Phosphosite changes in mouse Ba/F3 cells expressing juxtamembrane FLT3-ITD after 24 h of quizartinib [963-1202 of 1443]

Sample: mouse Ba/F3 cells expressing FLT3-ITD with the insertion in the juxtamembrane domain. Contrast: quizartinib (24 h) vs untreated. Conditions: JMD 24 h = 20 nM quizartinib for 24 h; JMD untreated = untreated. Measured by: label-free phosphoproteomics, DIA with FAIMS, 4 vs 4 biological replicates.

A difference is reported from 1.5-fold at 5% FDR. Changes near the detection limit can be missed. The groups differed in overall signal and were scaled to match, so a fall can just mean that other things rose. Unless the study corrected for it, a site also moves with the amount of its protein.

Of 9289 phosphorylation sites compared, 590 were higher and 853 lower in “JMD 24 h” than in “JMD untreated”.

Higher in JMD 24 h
Symbol	Residue	Accession	Name	Fold change	Same direction in	q
Dido1	S1199	Q8C9B9	Death-inducer obliterator 1	1.7×	3/3	0.03
Rprd2	T742	Q6NXI6	Regulation of nuclear pre-mRNA domain-containing protein 2	1.7×	4/4	0.02
Rcc1	S11	Q8VE37	Regulator of chromosome condensation	1.7×	4/4	0.04
Aldoa	S36	P05064	Fructose-bisphosphate aldolase A	1.7×	3/3	0.03
Sox6	S411	P40645	Transcription factor SOX-6	1.7×	3/3	0.04
Ncoa2	S493	Q61026	Nuclear receptor coactivator 2	1.7×	4/4	0.05
Arap3	S1438	Q8R5G7	Arf-GAP with Rho-GAP domain, ANK repeat and PH domain-containing protein 3	1.7×	4/4	0.03
Ccdc88b	S1413	Q4QRL3	Coiled-coil domain-containing protein 88B	1.7×	4/4	0.04
Zbtb44	S161	Q8R0A2	Zinc finger and BTB domain-containing protein 44	1.7×	4/4	0.03
Zranb2	S153	Q9R020	Zinc finger Ran-binding domain-containing protein 2	1.7×	4/4	0.05
Rbsn	S218	Q80Y56	Rabenosyn-5	1.7×	4/4	0.02
Fgd3	T732	O88842	FYVE, RhoGEF and PH domain-containing protein 3	1.7×	3/3	0.03
Prpf6	T266	Q91YR7	Pre-mRNA-processing factor 6	1.7×	4/4	0.03
Thoc1	S560	Q8R3N6	THO complex subunit 1	1.7×	4/4	0.03
Bcl7c	T118	O08664	B-cell CLL/lymphoma 7 protein family member C	1.7×	4/4	0.03
Speg	S2114	Q62407	Striated muscle-specific serine/threonine-protein kinase	1.7×	4/4	0.03
Hcfc1	S6	Q61191	Host cell factor 1	1.7×	4/4	0.02
Htatsf1	S645	Q8BGC0	17S U2 SnRNP complex component HTATSF1	1.7×	4/4	0.03
Ttc7a	S648	Q8BGB2	Tetratricopeptide repeat protein 7A	1.7×	4/4	0.02
Iscu	S21	Q9D7P6	Iron-sulfur cluster assembly enzyme ISCU	1.7×	3/3	0.04
Ripor2	S46	Q80U16	Rho family-interacting cell polarization regulator 2	1.7×	4/4	0.05
Ptma	S2	P26350	Prothymosin alpha	1.7×	4/4	0.03
Zc3h4	S1276	Q6ZPZ3	Zinc finger CCCH domain-containing protein 4	1.7×	4/4	0.02
Tsc1	S512	Q9EP53	Hamartin	1.7×	4/4	0.03
Matr3	S206	Q8K310	Matrin-3	1.7×	4/4	0.02
Dstn	S3	Q9R0P5	Destrin	1.7×	4/4	0.04
Ehbp1l1	S370	Q99MS7	EH domain-binding protein 1-like protein 1	1.7×	4/4	0.03
Elf4	S187	Q9Z2U4	ETS-related transcription factor Elf-4	1.7×	4/4	0.04
Clint1	T316	Q99KN9	Clathrin interactor 1	1.7×	4/4	0.05
Acin1	S898	Q9JIX8	Apoptotic chromatin condensation inducer in the nucleus	1.7×	4/4	0.05
Trim24	S812	Q64127	Transcription intermediary factor 1-alpha	1.7×	3/3	0.04
Rffl	S243	Q6ZQM0	E3 ubiquitin-protein ligase rififylin	1.7×	4/4	0.02
Rbm33	S816	Q9CXK9	RNA-binding protein 33	1.7×	4/4	0.04
Q80X32	S187	Q80X32	UPF0461 protein C5orf24 homolog	1.7×	4/4	0.04
Smarcc2	S283	Q6PDG5	SWI/SNF complex subunit SMARCC2	1.7×	4/4	0.03
Tlk1	S22	Q8C0V0	Serine/threonine-protein kinase tousled-like 1	1.7×	4/4	0.02
Cybc1	S168	Q3TYS2	Cytochrome b-245 chaperone 1	1.7×	3/3	0.05
Chd8	S564	Q09XV5	Chromodomain-helicase-DNA-binding protein 8	1.6×	4/4	0.02
Vcpip1	S767	Q8CDG3	Deubiquitinating protein VCPIP1	1.6×	4/4	0.03
Hemgn	S213	Q9ERZ0	Hemogen	1.6×	4/4	0.04
Micall2	S125	Q3TN34	MICAL-like protein 2	1.6×	4/4	0.04
Arel1	S337	Q8CHG5	Apoptosis-resistant E3 ubiquitin protein ligase 1	1.6×	4/4	0.05
Gnas	S352	P63094	Guanine nucleotide-binding protein G(s) subunit alpha isoforms short	1.6×	4/4	0.03
Tp53bp1	S552	P70399	TP53-binding protein 1	1.6×	4/4	0.04
Rffl	S240	Q6ZQM0	E3 ubiquitin-protein ligase rififylin	1.6×	4/4	0.02
Dennd4a	S732	E9Q8V6	DENN domain containing 4A	1.6×	4/4	0.05
Mink1	S720	Q9JM52	Misshapen-like kinase 1	1.6×	4/4	0.02
Acin1	S729	Q9JIX8	Apoptotic chromatin condensation inducer in the nucleus	1.6×	4/4	0.02
Phf3	S377	B2RQG2	PHD finger protein 3	1.6×	4/4	0.03
Pgm2l1	S175	Q8CAA7	Glucose 1,6-bisphosphate synthase	1.6×	4/4	0.03
Cep43	S152	Q66JX5	Centrosomal protein 43	1.6×	4/4	0.04
Anapc1	T530	P53995	Anaphase-promoting complex subunit 1	1.6×	3/3	0.05
Acin1	S657	Q9JIX8	Apoptotic chromatin condensation inducer in the nucleus	1.6×	4/4	0.02
Slc52a3	S266	Q9D6X5	Solute carrier family 52, riboflavin transporter, member 3	1.6×	4/4	0.02
Znf219	S702	Q6IQX8	Zinc finger protein 219	1.6×	4/4	0.02
Ifnar2	S403	O35664	Interferon alpha/beta receptor 2	1.6×	4/4	0.02
Nfkb1	S447	P25799	Nuclear factor NF-kappa-B p105 subunit	1.6×	4/4	0.02
Znf638	S881	Q61464	Zinc finger protein 638	1.6×	4/4	0.05
Cbx8	S164	Q9QXV1	Chromobox protein homolog 8	1.6×	4/4	0.05
Hnrnpdl	S122	Q9Z130	Heterogeneous nuclear ribonucleoprotein D-like	1.6×	4/4	0.02
Als2	S477	Q920R0	Alsin	1.6×	4/4	0.03
Tmx1	S245	Q8VBT0	Thioredoxin-related transmembrane protein 1	1.6×	4/4	0.05
Ep300	S1037	B2RWS6	Histone acetyltransferase p300	1.6×	3/3	0.03
Rabep2	S180	Q91WG2	Rab GTPase-binding effector protein 2	1.6×	4/4	0.03
Ccnl1	S358	Q52KE7	Cyclin-L1	1.6×	4/4	0.02
Cd44	S742	P15379	CD44 antigen	1.6×	4/4	0.03
Kctd1	S12	Q5M956	BTB/POZ domain-containing protein KCTD1	1.6×	4/4	0.04
Khsrp	S481	Q3U0V1	Far upstream element-binding protein 2	1.6×	3/3	0.04
Itsn2	S843	Q9Z0R6	Intersectin-2	1.6×	4/4	0.05
Atn1	S662	O35126	Atrophin-1	1.6×	4/4	0.03
Gse1	S857	Q3U3C9	Genetic suppressor element 1	1.6×	4/4	0.03
Prp4k	S24	Q61136	Serine/threonine-protein kinase PRP4 homolog	1.6×	4/4	0.03
Scfd1	S300	Q8BRF7	Sec1 family domain-containing protein 1	1.6×	3/3	0.04
Ints1	S307	Q6P4S8	Integrator complex subunit 1	1.6×	4/4	0.03
Nrde2	S54	Q80XC6	Nuclear exosome regulator NRDE2	1.6×	4/4	0.05
Rps27a/Uba52/Ubb	S57	P62983	Ubiquitin-ribosomal protein eS31 fusion protein	1.6×	4/4	0.03
Speg	S2135	Q62407	Striated muscle-specific serine/threonine-protein kinase	1.6×	4/4	0.04
Nucks1	S113	Q80XU3	Nuclear ubiquitous casein and cyclin-dependent kinase substrate 1	1.6×	4/4	0.04
Znf219	S710	Q6IQX8	Zinc finger protein 219	1.6×	4/4	0.03
Tbc1d1	S231	Q60949	TBC1 domain family member 1	1.6×	4/4	0.04
Eprs1	S434	Q8CGC7	Bifunctional glutamate/proline--tRNA ligase	1.6×	4/4	0.04
Asap1	S1059	Q9QWY8	Arf-GAP with SH3 domain, ANK repeat and PH domain-containing protein 1	1.6×	4/4	0.05
Txnl1	S113	Q8CDN6	Thioredoxin-like protein 1	1.6×	4/4	0.03
Nsun2	S723	Q1HFZ0	RNA cytosine C(5)-methyltransferase NSUN2	1.6×	4/4	0.04
Yy1	S247	Q00899	Transcriptional repressor protein YY1	1.6×	4/4	0.03
Arhgef6	S698	Q8K4I3	Rho guanine nucleotide exchange factor 6	1.6×	4/4	0.04
Akap13	S2692	E9Q394	A-kinase anchor protein 13	1.6×	4/4	0.04
Acin1	S491	Q9JIX8	Apoptotic chromatin condensation inducer in the nucleus	1.6×	4/4	0.03
Htatsf1	S578	Q8BGC0	17S U2 SnRNP complex component HTATSF1	1.6×	4/4	0.03
Wrn	S368	O09053	Bifunctional 3'-5' exonuclease/ATP-dependent helicase WRN	1.6×	4/4	0.04
Tra2a	S2	Q6PFR5	Transformer-2 protein homolog alpha	1.6×	4/4	0.03
Champ1	S204	Q8K327	Chromosome alignment-maintaining phosphoprotein 1	1.6×	3/3	0.03
Armt1	S4	A6H630	Damage-control phosphatase ARMT1	1.6×	3/3	0.03
Acin1	S655	Q9JIX8	Apoptotic chromatin condensation inducer in the nucleus	1.6×	4/4	0.03
Nckap5	S20 and/or S21	E9QAE1	NCK-associated protein 5	1.5×	4/4	0.05
Sfswap	S601	Q3USH5	Splicing factor, suppressor of white-apricot homolog	1.5×	4/4	0.04
Ncor1	S2134	Q60974	Nuclear receptor corepressor 1	1.5×	4/4	0.04
Inpp5d	T964	Q9ES52	Phosphatidylinositol 3,4,5-trisphosphate 5-phosphatase 1	1.5×	3/3	0.04
Itprid2	S90	Q922B9	Protein ITPRID2	1.5×	4/4	0.03
Hars2	S66	Q99KK9	Histidine--tRNA ligase, mitochondrial	1.5×	4/4	0.04
Atg16l2	S282	Q6KAU8	Protein Atg16l2	1.5×	4/4	0.05
Usp28	S1027	Q5I043	Ubiquitin carboxyl-terminal hydrolase 28	1.5×	3/3	0.04
Mia3	S1733	Q8BI84	Transport and Golgi organization protein 1 homolog	1.5×	4/4	0.03
Chlsn	S48	Q9CXL3	Cholesin	1.5×	4/4	0.05
Sin3b	S698	Q62141	Paired amphipathic helix protein Sin3b	1.5×	4/4	0.05
Dbr1	S491	Q923B1	Lariat debranching enzyme	1.5×	4/4	0.03
Ythdc1	S309	E9Q5K9	YTH domain-containing protein 1	1.5×	4/4	0.03
Pnpla7	S379	A2AJ88	Patatin-like phospholipase domain-containing protein 7	1.5×	4/4	0.03
Bap1	S292	Q99PU7	Ubiquitin carboxyl-terminal hydrolase BAP1	1.5×	4/4	0.04

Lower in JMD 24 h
Gene name	Site	Accession	Name	Fold change	Same direction in	q
Tut1	S655	Q8R3F9	Speckle targeted PIP5K1A-regulated poly(A) polymerase	2.2×	4/4	0.05
Prrc2b	S793	Q7TPM1	Protein PRRC2B	2.2×	2/2	0.05
H3-3a/H3-5	S29	P84244	Histone H3.3	2.2×	2/2	0.02
Mcm10	S656	Q0VBD2	Protein MCM10 homolog	2.2×	3/3	0.03
Ufd1	S247	P70362	Ubiquitin recognition factor in ER-associated degradation protein 1	2.2×	4/4	0.01
Ralbp1	S34	Q62172	RalA-binding protein 1	2.2×	4/4	0.03
Hmgxb4	S490	Q80Y32	High mobility group protein 2-like 1	2.2×	4/4	0.01
Zc3h11a	S289	Q6NZF1	Zinc finger CCCH domain-containing protein 11A	2.2×	2/2	0.03
Rbl1	S640	Q64701	Retinoblastoma-like protein 1	2.2×	4/4	0.01
Rybp	S227	Q8CCI5	RING1 and YY1-binding protein	2.2×	4/4	0.008
Rpp38	S230	Q80UU2	Ribonuclease P protein subunit p38	2.2×	3/3	0.03
Rif1	S1457	Q6PR54	Telomere-associated protein RIF1	2.2×	4/4	0.02
Arhgap5	S1174	P97393	Rho GTPase-activating protein 5	2.2×	4/4	0.04
Mki67	S1825	E9PVX6	Proliferation marker protein Ki-67	2.2×	4/4	0.05
Slx9	S38	P58468	Ribosome biogenesis protein SLX9 homolog	2.2×	4/4	0.01
Baz1b	S374	Q9Z277	Tyrosine-protein kinase BAZ1B	2.2×	4/4	0.01
Kidins220	S1617	E9Q9B7	Kinase D-interacting substrate of 220 kDa	2.2×	4/4	0.05
Numa1	S1973	E9Q7G0	Nuclear mitotic apparatus protein 1	2.2×	2/2	0.03
Top2a	T1245	Q01320	DNA topoisomerase 2-alpha	2.2×	4/4	0.02
Bora	S137	Q8BS90	Protein aurora borealis	2.2×	3/3	0.02
Rsl1d1	T399	Q8BVY0	Ribosomal L1 domain-containing protein 1	2.2×	4/4	0.02
Mdc1	T1480	Q5PSV9	Mediator of DNA damage checkpoint protein 1	2.2×	4/4	0.03
2310022A10Rik	T145	A0A087WRI8	Uncharacterized protein C19orf47 homolog	2.2×	3/3	0.01
Brwd1	S1751 and/or S1752	Q921C3	Bromodomain and WD repeat-containing protein 1	2.2×	3/3	0.02
Nup188	S1727	Q6ZQH8	Nucleoporin NUP188	2.2×	3/3	0.04
Anln	S180	Q8K298	Anillin	2.2×	4/4	0.01
Jun/Jund	S73	P05627	Transcription factor Jun	2.1×	4/4	0.01
Map7d1	S460	A2AJI0	MAP7 domain-containing protein 1	2.1×	3/3	0.02
Atxn2l	S597	Q7TQH0	Ataxin-2-like protein	2.1×	4/4	0.008
Ubr4	S178	A2AN08	E3 ubiquitin-protein ligase UBR4	2.1×	3/3	0.05
Foxk2	T380	Q3UCQ1	Forkhead box protein K2	2.1×	4/4	0.02
Srgap2	S990	Q91Z67	SLIT-ROBO Rho GTPase-activating protein 2	2.1×	2/2	0.04
Ahctf1	S1541	Q8CJF7	Protein ELYS	2.1×	3/3	0.02
Prrc2b	S562	Q7TPM1	Protein PRRC2B	2.1×	3/3	0.01
Sbno1	S695	Q689Z5	Protein strawberry notch homolog 1	2.1×	3/3	0.04
Rasa3	S833	Q60790	Ras GTPase-activating protein 3	2.1×	3/3	0.05
Fosl2	S230	P47930	Fos-related antigen 2	2.1×	2/2	0.02
Ppp1r18	S212	Q8BQ30	Phostensin	2.1×	4/4	0.01
Ubap2l	S436	Q80X50	Ubiquitin-associated protein 2-like	2.1×	4/4	0.05
Tpr	S1259	F6ZDS4	Nucleoprotein TPR	2.1×	4/4	0.01
Reps1	S708	O54916	RalBP1-associated Eps domain-containing protein 1	2.1×	4/4	0.02
5031439G07Rik	S311	B1APX2	Uncharacterized protein KIAA0930 homolog	2.1×	2/2	0.03
Ints10	S231	Q8K2A7	Integrator complex subunit 10	2.1×	4/4	0.009
Eif4enif1	S373	Q9EST3	Eukaryotic translation initiation factor 4E transporter	2.1×	3/3	0.03
Brca1	S1149	P48754	Breast cancer type 1 susceptibility protein homolog	2.1×	3/3	0.04
Ankrd17	S2043	Q99NH0	Ankyrin repeat domain-containing protein 17	2.1×	4/4	0.01
Amfr	S542	Q9R049	E3 ubiquitin-protein ligase AMFR	2.1×	2/2	0.03
Ranbp2	S2348	Q9ERU9	E3 SUMO-protein ligase RanBP2	2.1×	3/3	0.01
Mfap3	S324	Q922T2	Microfibril-associated glycoprotein 3	2.1×	3/3	0.03
Eif4g3	S436	Q80XI3	Eukaryotic translation initiation factor 4 gamma 3	2.1×	4/4	0.02
Plaa	S466	P27612	Phospholipase A-2-activating protein	2.1×	3/3	0.02
Eif4g3	S314	Q80XI3	Eukaryotic translation initiation factor 4 gamma 3	2.1×	4/4	0.01
Vps50	S498	Q8CI71	Syndetin	2.1×	4/4	0.01
Chd1	S1373	P40201	Chromodomain-helicase-DNA-binding protein 1	2.1×	3/3	0.02
Dck	S11	P43346	Deoxycytidine kinase	2.1×	4/4	0.02
Wbp11	S600	Q923D5	WW domain-binding protein 11	2.1×	4/4	0.02
Nup98	S673	Q6PFD9	Nuclear pore complex protein Nup98-Nup96	2.1×	4/4	0.02
Myo9b	S1264	Q9QY06	Unconventional myosin-IXb	2.1×	3/3	0.05
Ccp110	S129	Q7TSH4	Centriolar coiled-coil protein of 110 kDa	2.1×	2/2	0.03
Ddx21	S155	Q9JIK5	Nucleolar RNA helicase 2	2.1×	4/4	0.05
Map3k1	S999	P53349	Mitogen-activated protein kinase kinase kinase 1	2.1×	4/4	0.02
Mavs	S152	Q8VCF0	Mitochondrial antiviral-signaling protein	2.1×	3/3	0.03
Med24	S860	Q99K74	Mediator of RNA polymerase II transcription subunit 24	2.1×	4/4	0.02
Usp10	S359	P52479	Ubiquitin carboxyl-terminal hydrolase 10	2.1×	3/3	0.01
Mapk14	T180	P47811	Mitogen-activated protein kinase 14	2.1×	4/4	0.04
Aebp2	S18	Q9Z248	Zinc finger protein AEBP2	2.1×	4/4	0.05
Lig1	S51	P37913	DNA ligase 1	2.1×	3/3	0.02
Tcof1	T803	O08784	Treacle protein	2.1×	4/4	0.04
Larp1	S824	Q6ZQ58	La-related protein 1	2.1×	4/4	0.03
Znf609	S413	Q8BZ47	Zinc finger protein 609	2.1×	3/3	0.04
Mcph1	S358	Q7TT79	Microcephalin	2.1×	3/3	0.01
Hjurp	S567	Q6PG16	Holliday junction recognition protein	2.1×	4/4	0.02
Jade1	S735	Q6ZPI0	Protein Jade-1	2.1×	4/4	0.02
Tsc22d4	S254 and/or S258	Q9EQN3	TSC22 domain family protein 4	2.1×	4/4	0.04
Zbed4	S388	Q80WQ9	Zinc finger BED domain-containing protein 4	2.1×	2/2	0.04
Pi4k2a	S51	Q2TBE6	Phosphatidylinositol 4-kinase type 2-alpha	2.1×	4/4	0.01
Rtn4	S344	Q99P72	Reticulon-4	2.1×	3/3	0.05
Skap2	S247	Q3UND0	Src kinase-associated phosphoprotein 2	2.1×	4/4	0.04
Exosc10	S593	P56960	Exosome complex component 10	2.1×	4/4	0.02
Ube2o	S833	Q6ZPJ3	(E3-independent) E2 ubiquitin-conjugating enzyme UBE2O	2.1×	4/4	0.03
Arhgap11a	S708	Q80Y19	Rho GTPase-activating protein 11A	2.1×	4/4	0.02
Zc3h11a	S677	Q6NZF1	Zinc finger CCCH domain-containing protein 11A	2.1×	4/4	0.01
Ncor2	S2012	Q9WU42	Nuclear receptor corepressor 2	2.1×	4/4	0.008
Ice1	S676	E9Q286	Little elongation complex subunit 1	2.1×	4/4	0.01
Brca1	S1297	P48754	Breast cancer type 1 susceptibility protein homolog	2.1×	3/3	0.04
Zdhhc5	S684	Q8VDZ4	Palmitoyltransferase ZDHHC5	2.1×	3/3	0.04
Srrm2	S980	Q8BTI8	Serine/arginine repetitive matrix protein 2	2.1×	3/3	0.009
Setd2	S1063	E9Q5F9	Histone-lysine N-methyltransferase SETD2	2.1×	2/2	0.04
Obi1	S312	Q8K2Y0	ORC ubiquitin ligase 1	2.1×	3/3	0.04
Atad2	S892	Q8CDM1	ATPase family AAA domain-containing protein 2	2.1×	4/4	0.01
Szrd1	S107	Q6NXN1	SUZ RNA-binding domain-containing	2.1×	4/4	0.01
Cracd	S867	Q5PR69	Capping protein-inhibiting regulator of actin dynamics	2.1×	4/4	0.01
Pja1	T231	O55176	E3 ubiquitin-protein ligase Praja-1	2.1×	4/4	0.02
Atrx	S590	Q61687	Transcriptional regulator ATRX	2.1×	4/4	0.01
Nolc1	T594	E9Q5C9	Nucleolar and coiled-body phosphoprotein 1	2.1×	4/4	0.02
Dot1l	S1105	Q6XZL8	Histone-lysine N-methyltransferase, H3 lysine-79 specific	2.1×	3/3	0.01
Srbd1	S174	Q497V5	S1 RNA-binding domain-containing protein 1	2×	4/4	0.008
Lats1	S463	Q8BYR2	Serine/threonine-protein kinase LATS1	2×	4/4	0.03
Fbxo42	S488	Q6PDJ6	F-box only protein 42	2×	4/4	0.01
Hells	S486	Q60848	Lymphocyte-specific helicase	2×	4/4	0.03
Ncor2	S2016	Q9WU42	Nuclear receptor corepressor 2	2×	2/2	0.02
Rcsd1	S380	Q3UZA1	CapZ-interacting protein	2×	4/4	0.01
Slc9a1	S801	Q61165	Sodium/hydrogen exchanger 1	2×	3/3	0.02
Stxbp5	S693	Q8K400	Syntaxin-binding protein 5	2×	4/4	0.02
Ssr3	S105	Q9DCF9	Translocon-associated protein subunit gamma	2×	2/2	0.03
Clasp1	S1088	Q80TV8	CLIP-associating protein 1	2×	4/4	0.02
Dync1li1	S207	Q8R1Q8	Cytoplasmic dynein 1 light intermediate chain 1	2×	4/4	0.04
Enkd1	S91	Q7TSV9	Enkurin domain-containing protein 1	2×	3/3	0.03
Mki67	S1114	E9PVX6	Proliferation marker protein Ki-67	2×	3/3	0.02
Brca1	S1150	P48754	Breast cancer type 1 susceptibility protein homolog	2×	3/3	0.02
Arhgef2	S931	Q60875	Rho guanine nucleotide exchange factor 2	2×	4/4	0.04
Srrm2	S2224	Q8BTI8	Serine/arginine repetitive matrix protein 2	2×	4/4	0.008
Anln	S293	Q8K298	Anillin	2×	3/3	0.03
Incenp	S199	Q9WU62	Inner centromere protein	2×	2/2	0.03
Rif1	S387	Q6PR54	Telomere-associated protein RIF1	2×	4/4	0.03
Ccdc6	S237	D3YZP9	Coiled-coil domain-containing protein 6	2×	4/4	0.01
Ect2	S367	Q07139	Protein ECT2	2×	4/4	0.03
Srrm2	T1425	Q8BTI8	Serine/arginine repetitive matrix protein 2	2×	4/4	0.02
Acaca	S79	Q5SWU9	Acetyl-CoA carboxylase 1	2×	2/2	0.03
Kdm5a	S223	Q3UXZ9	Lysine-specific demethylase 5A	2×	4/4	0.01
Fndc3a	S207	Q8BX90	Fibronectin type-III domain-containing protein 3A	2×	4/4	0.03
Cdr2	S310	P97817	Cerebellar degeneration-related protein 2	2×	3/3	0.01
Champ1	S603	Q8K327	Chromosome alignment-maintaining phosphoprotein 1	2×	4/4	0.01
2610021A01Rik	S345	E9Q0Q3	RIKEN cDNA 2610021A01 gene	2×	2/2	0.05
Cracd	S1076	Q5PR69	Capping protein-inhibiting regulator of actin dynamics	2×	3/3	0.02
Vcpip1	T760	Q8CDG3	Deubiquitinating protein VCPIP1	2×	4/4	0.01
Rbbp8	S710	Q80YR6	DNA endonuclease RBBP8	2×	3/3	0.01
Fbxo5	S157	Q7TSG3	F-box only protein 5	2×	3/3	0.03
Arhgap4	S939	Q80Z68	Rho GTPase activating protein 4	2×	4/4	0.02
Gpatch4	S130	Q3TFK5	G patch domain-containing protein 4	2×	4/4	0.02
Ncoa4	S565	Q5U4H9	Nuclear receptor coactivator 4	2×	2/2	0.02